Macaca mulatta MTCH1 (Mitochondrial carrier homolog 1)

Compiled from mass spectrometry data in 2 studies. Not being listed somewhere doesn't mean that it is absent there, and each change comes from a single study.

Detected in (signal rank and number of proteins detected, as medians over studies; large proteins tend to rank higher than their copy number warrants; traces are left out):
  frontal pole	no. 1400 of 6000 (1 study)
  supramarginal gyrus	no. 1500 of 6200 (1 study)
  hippocampus	no. 1500 of 5800 (1 study)
  superior temporal gyrus	no. 1700 of 6000 (1 study)
  primary visual cortex	no. 800 of 1200 (1 study)
  fallopian tube	no. 1900 of 6400 (1 study)
  pituitary gland	no. 2100 of 7200 (1 study)
  thyroid gland	no. 1800 of 5000 (1 study)
  adrenal gland	no. 2200 of 7100 (1 study)
  lung	no. 2100 of 6200 (1 study)
  hypothalamus	no. 2100 of 6100 (1 study)
  kidney	no. 2400 of 5900 (1 study)
  ileocecum	no. 2400 of 5300 (1 study)
  pancreas	no. 2400 of 5300 (1 study)
  cecum	no. 2800 of 6500 (1 study)
  femoral vein	no. 2100 of 3300 (1 study)
  femoral artery	no. 2300 of 3500 (1 study)
  heart	no. 2300 of 3300 (1 study)
  liver	no. 2800 of 4900 (1 study)
  uterus	no. 2800 of 4800 (1 study)
  aortic arch	no. 3000 of 4800 (1 study)
  carotid artery	no. 2900 of 4500 (1 study)
  stomach	no. 3500 of 6600 (1 study)
  ovary	no. 3000 of 4400 (1 study)
  duodenum	no. 3500 of 5900 (1 study)
  skin of back	no. 3400 of 5300 (1 study)
  spleen	no. 3800 of 6400 (1 study)
  thymus	no. 4700 of 6800 (1 study)